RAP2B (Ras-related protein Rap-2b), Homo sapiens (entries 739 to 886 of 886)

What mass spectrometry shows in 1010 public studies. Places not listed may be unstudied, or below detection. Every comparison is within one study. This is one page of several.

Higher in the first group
* cysteine-free medium vs complete medium (24 h), in human HEK293T cells: 1.6x (n=4)
* MG132 vs DMSO in cysteine-free medium, in human HEK293T cells: 2.9x (n=4)
* day 11 vs day 7 of culture, in human hematopoietic stem cells cultured ex vivo: 1.9x (n=4)
* HNF4A DNA-binding domain deletion vs wild type, at day 9, in hepatic progenitor cells (day 9 of differentiation) derived from human embryonic stem cells: 1.8x (n=4)
* Torin2 (24 h) vs DMSO, in human HMC3 microglial cells: 1.7x (n=3)
* PHD2 and GSTP1 double knockout vs control, in human HT29 colorectal cancer cells: 1.9x (n=3)
* replicative senescent vs proliferative, both ATP-supplemented, in NP-40-insoluble fraction of human IMR90 lung fibroblasts: 1.6x (n=4)
* serum starvation (0.01% FBS, 1 day) vs complete medium, in proliferative early-passage human IMR90 lung fibroblasts: 1.7x (n=3)
* hydrogen peroxide (2 h, lysed 24 h later) vs untreated, in proliferative early-passage human IMR90 lung fibroblasts: 1.5x (n=3)
* day 4 vs day 0 of neuronal differentiation, in H9 human embryonic stem cells differentiating into induced neurons by NGN2 induction: 1.8x (n=2)
* day 6 vs day 0 of neuronal differentiation, in H9 human embryonic stem cells differentiating into induced neurons by NGN2 induction: 1.4x (n=2)
* day 8 vs day 0 of neuronal differentiation, in H9 human embryonic stem cells differentiating into induced neurons by NGN2 induction: 1.4x (n=2)
* day 10 vs day 0 of neuronal differentiation, in H9 human embryonic stem cells differentiating into induced neurons by NGN2 induction: 1.4x (n=2); this study has 2 more such comparisons
* aneurysm tissue without thrombus vs control aorta, in infrarenal abdominal aorta tissue from human adults: 2.2x (n=5)
* day 17 of differentiation vs day 0, in human induced pluripotent stem cells differentiated into keratinocytes in culture: 2.4x (n=5)
* day 3 vs day 0 of doxycycline-induced NGN3 differentiation, in human NGN3-inducible iPSC-derived neurons (NGN3m line) differentiated in culture: 1.5x (n=3)
* day 5 vs day 0 of doxycycline-induced NGN3 differentiation, in human NGN3-inducible iPSC-derived neurons (NGN3m line) differentiated in culture: 3.6x (n=3)
* day 5 vs day 3 of doxycycline-induced NGN3 differentiation, in human NGN3-inducible iPSC-derived neurons (NGN3m line) differentiated in culture: 2.3x (n=3)
* day 7 of differentiation vs day 0 iPSCs, in human Ff-I01 iPSCs differentiated into hepatocyte-like cells in 2D culture: 2.6x (n=3)
* day 9 of differentiation vs day 0 iPSCs, in human Ff-I01 iPSCs differentiated into hepatocyte-like cells in 2D culture: 2.3x (n=3)
* day 11 of differentiation vs day 0 iPSCs, in human Ff-I01 iPSCs differentiated into hepatocyte-like cells in 2D culture: 2x (n=3)
* day 13 of differentiation vs day 0 iPSCs, in human Ff-I01 iPSCs differentiated into hepatocyte-like cells in 2D culture: 2.2x (n=3); this study has 2 more such comparisons
* pitavastatin plus GGPP vs pitavastatin alone, in BRAF-inhibitor resistant cells, in human K029A melanoma cells: 1.4x (n=3)
* PMA vs untreated, in SNORD127-inactivated cells, in human K562 cells with SNORD127 gene inactivated: 1.5x (n=3)
* PMA vs untreated, in SNORD91A-inactivated cells, in human K562 cells with SNORD91A gene inactivated: 1.9x (n=4)
* MYLIP knockdown vs non-targeting control, in lysosomes isolated by Lyso-IP from human K562 CRISPRi cells (total lysosomal extract): 1.6x (n=3)
* differentiation day 1 (24 h) vs proliferating myoblasts (day -1), in immortalized human KM155C25 skeletal muscle satellite cells: 1.3x (n=3)
* differentiation day 2 (48 h) vs proliferating myoblasts (day -1), in immortalized human KM155C25 skeletal muscle satellite cells: 1.3x (n=3)
* differentiation day 3 (72 h) vs proliferating myoblasts (day -1), in immortalized human KM155C25 skeletal muscle satellite cells: 1.4x (n=3)
* differentiation day 4 (96 h) vs proliferating myoblasts (day -1), in immortalized human KM155C25 skeletal muscle satellite cells: 1.4x (n=3)
* lymphocyte-rich hepatocellular carcinoma vs adjacent normal tissue, in formalin-fixed paraffin-embedded liver tissue from patients with hepatocellular carcinoma: 1.7x (n=13)
* day 15 of differentiation vs day 0, wild type, in human LUHMES cells differentiated towards neurons in culture: 1.8x (n=3)
* CL1-5 cell line vs CL1-0 cell line, in membrane proteins from human lung adenocarcinoma cell lines: 5.7x (n=3)
* M1 macrophages vs monocytes, in monocyte-derived myeloid cells from healthy human blood donors vs monocytes from healthy human blood donors: 2.3x (n=3)
* M2 macrophages vs monocytes, in monocyte-derived myeloid cells from healthy human blood donors vs monocytes from healthy human blood donors: 2.4x (n=3)
* palbociclib (7 days) vs DMSO, serum-free medium for the last 24 h, in human MDA-MB-231 breast cancer cells: 1.3x (n=3)
* PMA vs untreated, in human MO3.13 oligodendroglial cell line: 2.2x (n=3)
* M2c (M-CSF, then IL-10) vs M1 (GM-CSF, then LPS and IFN-γ), in primary human monocyte-derived macrophages differentiated in vitro from blood CD14+ monocytes: 2.1x (n=4)
* doxycycline-induced CDS2 knockout vs DMSO vehicle, in human OMM2.5 uveal melanoma cells expressing Cas9 with a doxycycline-inducible CDS2 sgRNA: 1.7x (n=3)
* pancreatic ductal adenocarcinoma vs normal, in formalin-fixed paraffin-embedded pancreas tissue from people: quantified only in ductal adenocarcinoma (n=9)
* day 59 duct-like organoids vs day 13 pancreatic progenitors, in pancreatic cells differentiated in vitro from human embryonic stem cell line HUES8: 1.7x (n=3)
* 500 nM brequinar (7 days) vs DMSO, in human PaTu-8902 pancreatic cancer cells: 1.6x (n=3)
* 5 uM brequinar (7 days) vs DMSO, in human PaTu-8902 pancreatic cancer cells: 2.1x (n=3)
* signet ring carcinoma cells vs non-cancerous epithelial cells, in laser-microdissected cells from formalin-fixed prostate tissue of a patient with signet ring cell carcinoma: 2x (n=3)
* blood frozen at -80 °C for 21 days vs fresh, extruded vesicles, in erythrocyte membrane vesicles extruded from ghosts of human donor erythrocytes: 4.3x (n=3)
* day 18 vs day 0 of neuronal induction, 3D culture, in human ReNcell neural stem cells differentiated into neurons: 1.9x (n=2)
* CTCF degradation by IAA (24 h) vs untreated, in human SEM B-cell acute lymphoblastic leukemia cells carrying an auxin-inducible degron on CTCF: 1.3x (n=3)
* CTCF degradation by IAA (48 h) vs untreated, in human SEM B-cell acute lymphoblastic leukemia cells carrying an auxin-inducible degron on CTCF: 1.4x (n=3)
* 10 µM TBBPA vs DMSO (8 days), in in vitro differentiated human SGBS adipocytes: 2.2x (n=4)
* 10 µM TCBPA vs DMSO (8 days), in in vitro differentiated human SGBS adipocytes: 1.5x (n=4)
* heterozygous USP7 knockout vs wild type, differentiated, in human SH-SY5Y neuroblastoma cells: 1.8x (n=3)
* 2 days after wounding vs 1 day after wounding, in full-thickness skin biopsies from leg wounds of healthy older adults: 1.5x (n=14)
* 7 days after wounding vs 1 day after wounding, in full-thickness skin biopsies from leg wounds of healthy older adults: 1.4x (n=14)
* TNF plus cycloheximide (4 h) vs before treatment, in culture supernatant of human THP-1 cells: 2.4x (n=4)
* 40 nM bis-HTE-dd-cGAMP for 18 h vs untreated, in human THP-1 monocytic cells: 1.8x (n=4)
* MVA infection (12 h) vs mock-infected (12 h), in PMA-differentiated human THP-1 macrophages: 1.3x (n=2)
* PMA-differentiated M0 macrophages vs undifferentiated THP-1 monocytes, in PMA-differentiated human THP-1 macrophages vs human THP-1 cells: 3.9x (n=3)
* prostratin vs untreated, in human U1 promonocytic cells latently infected with HIV-1: 1.5x (n=3)
* DON plus prostratin vs untreated, in human U1 promonocytic cells latently infected with HIV-1: 1.4x (n=3)
* DON vs untreated, in human U937 promonocytic cells: 1.6x (n=3)
* DON plus prostratin vs untreated, in human U937 promonocytic cells: 1.7x (n=3)

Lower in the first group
* 22Rv1 prostate cancer cells vs benign RWPE-1 cells, both in MEM, in human 22Rv1 prostate cancer cells vs human RWPE-1 benign prostate epithelial cells: 2.1x (n=3)
* PRDX6 knockdown vs control siRNA, in human A549 lung carcinoma cells: 2.3x (n=3)
* EBV infection (2 days) vs uninfected, in primary B cells isolated from human peripheral blood and cultured: 1.5x (n=3)
* EBV infection (4 days) vs uninfected, in primary B cells isolated from human peripheral blood and cultured: 1.7x (n=3)
* EBV infection (7 days) vs uninfected, in primary B cells isolated from human peripheral blood and cultured: 1.6x (n=3)
* EBV infection (14 days) vs uninfected, in primary B cells isolated from human peripheral blood and cultured: 1.4x (n=3)
* bone marrow (immature) reticulocytes vs circulating reticulocytes, in human bone marrow reticulocytes vs human circulating reticulocytes isolated from peripheral blood: 2.3x (n=4)
* primary colorectal carcinoma vs normal adjacent mucosa, in colon tissue of patients with metastatic colorectal cancer: 3x (n=4)
* rosiglitazone vs solvent control, in adipocytes differentiated in culture from stromal vascular fraction cells of human subcutaneous adipose tissue: 1.6x (n=7)
* LYSET knockout vs wild type, in lysosomes purified from human HEK293T cells: 1.5x (n=3)
* MARCHF6 knockout vs non-targeting control, in human HEK293T cells: 1.6x (n=3)
* HCMV infection (48 h) vs mock, in wild-type cells, in human HFF-1 foreskin fibroblasts: 1.8x (n=4)
* HCMV infection (72 h) vs mock, in wild-type cells, in human HFF-1 foreskin fibroblasts: 2.3x (n=4)
* HCMV infection (48 h) vs mock, in ZAP knockout cells, in human HFF-1 foreskin fibroblasts: 1.5x (n=4)
* HCMV infection (72 h) vs mock, in ZAP knockout cells, in human HFF-1 foreskin fibroblasts: 2x (n=4)
* 25 µM mitragynine (24 h) vs DMSO vehicle, in human HT-29 colorectal adenocarcinoma cells: 4.2x (n=5)
* 50 µM mitragynine (24 h) vs DMSO vehicle, in human HT-29 colorectal adenocarcinoma cells: 2.5x (n=5)
* iPSC 201B7 vs parental dermal fibroblasts, in human induced pluripotent stem cells 201B7 vs human dermal fibroblasts HDF1388 in culture: 3.3x (n=3)
* day 60 vs day 5 of maturation, cTnC D65A mutant, in human iPSC-derived cardiomyocytes: 20x (n=3)
* pitavastatin (24 h) vs DMSO, in BRAF-inhibitor resistant cells, in human K029A melanoma cells: 1.6x (n=3)
* chronic BRAF-inhibitor resistant vs parental, both DMSO-treated, in human K029A melanoma cells: 3.1x (n=3)
* pitavastatin (24 h) vs DMSO, in LacZ-expressing cells, in chronically BRAF-inhibitor adapted human K029A melanoma cells: 1.3x (n=3)
* ATP6V1E1 knockdown vs non-targeting control, in lysosomes isolated by Lyso-IP from human K562 CRISPRi cells (total lysosomal extract): 2.2x (n=3)
* LNCaP prostate cancer cells vs benign RWPE-1 cells, both in MEM, in human LNCaP prostate cancer cells vs human RWPE-1 benign prostate epithelial cells: 3.5x (n=3)
* large cell neuroendocrine carcinoma vs adenocarcinoma, in early-stage non-small cell lung cancer tumours: 1.3x (n=10)
* TA shRNA knockdown vs wild type (10 days), in human MKL-1 Merkel cell carcinoma cells: 1.9x (n=3)
* M1 polarization (LPS + IFN-gamma) vs M2 polarization (IL-4 + IL-13), in in vitro polarized macrophages derived from blood monocytes of healthy donors: 2.5x (n=3)
* IGF1 supplementation vs none, day 5 of differentiation, in primary human myotubes differentiated in culture from skeletal muscle myoblasts in serum-free medium: 1.6x (n=4)
* IGF1 supplementation vs none, day 7 of differentiation, in primary human myotubes differentiated in culture from skeletal muscle myoblasts in serum-free medium: 1.6x (n=4)
* IGF1 supplementation vs none, day 8 of differentiation, in primary human myotubes differentiated in culture from skeletal muscle myoblasts in serum-free medium: 1.5x (n=4)
* IGF1 supplementation vs none, day 9 of differentiation, in primary human myotubes differentiated in culture from skeletal muscle myoblasts in serum-free medium: 1.7x (n=4)
* radioresistant OE33R vs parental radiosensitive OE33P, in human OE33 oesophageal adenocarcinoma cells: 1.7x (n=4)
* sotorasib (3 days) vs DMSO, in human pancreatic ductal adenocarcinoma cells: 1.8x (n=3)
* 48 h after enzymatic dissociation vs undissociated monolayer, in human induced pluripotent stem cell-derived retinal pigment epithelium monolayers: 1.5x (n=3)
* rosiglitazone vs DMSO (8 days), in in vitro differentiated human SGBS adipocytes: 1.6x (n=3)
* 500 nM decitabine vs untreated, in human SKOV3-IP1 ovarian cancer cells: 1.6x (n=3)
* leiomyosarcoma vs undifferentiated pleomorphic sarcoma, in formalin-fixed paraffin-embedded soft tissue sarcoma tumours from patients: 1.6x (n=10)
* synovial sarcoma vs undifferentiated pleomorphic sarcoma, in formalin-fixed paraffin-embedded soft tissue sarcoma tumours from patients: 2.3x (n=8)
* MZ1-resistant vs parental, in human SUM159 breast cancer cells: 3.4x (n=4)
* chronic vs acute stimulation at day 8, in in vitro stimulated primary human T cells: 2.7x (n=3)
* U266 EVs vs MM.1s EVs, in extracellular vesicles from human U266 multiple myeloma cells vs extracellular vesicles from human MM.1s multiple myeloma cells: 1.8x (n=3)
* CPSF6 knockdown vs non-silencing control, both at 37 °C, in human U-2 OS osteosarcoma cells: 1.6x (n=4)
* TBXT-inhibiting DARPin D4 vs control DARPin E3_5, both with non-targeting sgRNA, in human UM-Chor1 chordoma cells expressing Cas9: 1.5x (n=3)

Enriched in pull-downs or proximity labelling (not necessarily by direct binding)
* NDUFA9 pull-down vs mitochondrial-targeted control, empty vector, DMSO, in streptavidin pull-downs of mitochondrial fractions from human cultured cells expressing TurboID (BF) fusions: 2.1x (n=3)
* wild-type envelope pull-down vs control pull-down, in anti-FLAG pull-downs from human HaCaT keratinocytes expressing FLAG-tagged dengue virus envelope protein: 3.3x (n=3)
* E273T envelope pull-down vs control pull-down, in anti-FLAG pull-downs from human HaCaT keratinocytes expressing FLAG-tagged dengue virus envelope protein: 5.6x (n=3)
* HA-RBDv12 pull-down (doxycycline) vs uninduced control, in anti-HA pull-downs from human HCT 116 cells with doxycycline-inducible HA-tagged CRAF RBD: 140x (n=2)
* nsp1-BioID2 pull-down vs BioID2-HA control pull-down, in streptavidin pull-downs of biotinylated proteins from human HEK293 cells expressing BioID2 fusions: quantified only in nsp1-BioID2 (n=2)
* hydroxylamine-treated (S-palmitoylated protein enrichment) vs no hydroxylamine control, in acyl-biotin exchange streptavidin pull-downs from human HEK293 cells: quantified only in hydroxylamine (n=4)
* TMEM192-3xHA vs TMEM192-2xFLAG IP, in parental cells, in lysosome immunoprecipitations from human 293T cells expressing tagged TMEM192: 3.7x (n=4)
* TMEM192-3xHA vs TMEM192-2xFLAG IP, in TECPR2 mutant cells, in lysosome immunoprecipitations from human 293T cells expressing tagged TMEM192: 6.2x (n=4)
* YnPal probe vs palmitic acid control, in NeutrAvidin pull-downs of clicked lipid-probe-labelled proteins from human HEK293T cells: quantified only in YnPal wild type (n=2)
* with hydroxylamine vs without hydroxylamine, in acyl-biotin exchange pull-downs from human HEK293T cells: 40x (n=2)
* alk-16 labelling vs DMSO, both hydroxylamine eluted, in click chemistry streptavidin pull-downs (hydroxylamine eluted) from human HEK293T cells: quantified only in alk-16 (n=3)
* lysosomal APEX2 (LAMP1) vs cytosolic APEX2 (NES), in streptavidin pull-downs of APEX2-biotinylated proteins from human HEK293T cells: 5.8x (n=3)
* late endosome/lysosome APEX2 (LAMTOR1) vs cytosolic APEX2 (NES), in streptavidin pull-downs of APEX2-biotinylated proteins from human HEK293T cells: 6.7x (n=3)
* StcE E447D pull-down vs unenriched lysate, in StcE E447D mucin pull-downs from human K562 leukemia cell lysate vs human K562 leukemia cell lysate: 9.4x (n=3)

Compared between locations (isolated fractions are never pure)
* density fraction 4 (endo-lysosomal-enriched EVs) vs fraction 1 (plasma membrane-enriched EVs), in extracellular vesicles isolated by density gradient from postmortem brain tissue of individuals with Alzheimer's disease: 1.8x lower (n=8)
* immune-enriched vs tumor-enriched cellular neighborhood, in archival FFPE triple-negative breast cancer tissue, laser-microdissected cellular neighborhoods: 5.3x higher (n=4)
* P1 subpopulation vs unfractionated bulk sEVs, in Homo sapiens cardiac progenitor cells extracellular vesicles: 2x higher (n=4)
* P2 subpopulation vs unfractionated bulk sEVs, in Homo sapiens cardiac progenitor cells extracellular vesicles: 2.4x higher (n=4)
* P3 vs P2 subpopulation, in small extracellular vesicles from human cardiac progenitor cell cultures, SEC-separated: 2.5x lower (n=4)
* membrane/organelle fraction vs cytosol, resting cells, in Homo sapiens CD4+ T cells: 3x higher (n=3)
* exomeres vs extracellular vesicle pellet, 2D culture, in conditioned medium of human DiFi colorectal cancer cells: quantified only in EV pellet 2D (n=3)
* supermeres vs extracellular vesicle pellet, 2D culture, in conditioned medium of human DiFi colorectal cancer cells: quantified only in EV pellet 2D (n=3)
* non-vesicular fraction vs small EVs, in conditioned medium of human DiFi colorectal cancer cells grown in a 3D hollow-fiber bioreactor: quantified only in Small EVs (n=4)
* embryonic stem cells vs foreskin fibroblasts, in Homo sapiens: 4.5x lower (n=3)
* fibroblasts vs iPSCs, in Homo sapiens: 2.7x higher (n=3)
* nuclear vs cytoplasmic fraction, mock-infected, in Homo sapiens foreskin fibroblasts: 1.7x higher (n=3)
* plasma membrane vs crude membrane in HBMEC/ciB cells, in Homo sapiens HBMEC/ciB cells: 1.7x higher (n=3)
* plasma membrane vs crude membrane in hCMEC/D3 cells, in Homo sapiens hCMEC/D3 cells: 1.8x higher (n=3)
* microsomes vs cell lysate, in human HEK293T cells expressing cleavable epitope-tagged REEP5: 2.1x higher (n=3)
* microsomes vs cell lysate, in human HEK293T cells expressing cleavable epitope-tagged SEC61b: 1.5x higher (n=3)
* HLE cells vs PH5CH hepatocytes, in Homo sapiens: 2.3x lower (n=3)
* 30,000 g pellet vs 10,000 g pellet, in extracellular vesicles from conditioned medium of human Jurkat cells: 1.6x higher (n=3)
* 100,000 g pellet vs 10,000 g pellet, in extracellular vesicles from conditioned medium of human Jurkat cells: 3x higher (n=3)
* MDA-MB-453 exosomes vs MCF7 exosomes, in Homo sapiens extracellular vesicles: 2.4x lower (n=4)
* monocytes vs CD8+ T cells, in Homo sapiens: 1.9x higher (n=4)
* extracellular vesicle fraction vs soluble factor fraction, in serum-free conditioned medium of human MRC5 lung fibroblasts: quantified only in EV fraction (n=5)
* nucleus vs whole cell input, in human neural stem cells: 1.6x higher (n=4)
* nucleus vs cytosol, in human neural stem cells: 2.1x higher (n=4)
* PC3 vs 22RV1 cells, both vehicle controls in full medium, in Homo sapiens: 2.9x higher (n=2)
* SCC-25 cells vs HSC-6 cells, in Homo sapiens: 2.3x lower (n=3)
* fibroblast-like synoviocytes vs mesenchymal stromal cells, in Homo sapiens: 2.5x higher (n=5)
* extracellular vesicles vs whole cell lysate, in Homo sapiens trophectoderm stem cells: 89x higher (n=6)

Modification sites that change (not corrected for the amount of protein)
* S66 phosphorylation (P61225): 10% serum (10 min) vs untreated, in human cardiac myocytes (HCM) in culture: 2.8x lower (n=4)
* S66 phosphorylation (P61225): 10% serum (10 min) vs untreated, in human ML-1 cells: 2.2x lower (n=4)